ROBO2 – Roundabout guidance receptor 2 in Sus scrofa [A0A481C5J5]

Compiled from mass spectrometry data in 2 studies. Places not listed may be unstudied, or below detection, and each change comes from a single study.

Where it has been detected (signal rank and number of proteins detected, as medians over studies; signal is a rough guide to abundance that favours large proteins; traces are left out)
- caudate nucleus — rank 2400 of 5100 (1 study)
- cerebral cortex — rank 3100 of 4600 (1 study)
- liver — rank 3700 of 5600 (1 study)